Trypanosoma cruzi Tc00.1047053509747.20 (Large ribosomal subunit protein eL22)

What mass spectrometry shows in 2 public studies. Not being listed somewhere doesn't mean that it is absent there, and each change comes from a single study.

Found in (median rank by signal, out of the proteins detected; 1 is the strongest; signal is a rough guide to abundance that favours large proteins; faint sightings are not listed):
cultured cells	rank 110 of 1900 (1 study)
epimastigotes	rank 370 of 7500 (1 study)
amastigotes	rank 580 of 4700 (1 study)
trypomastigotes	rank 860 of 3400 (1 study)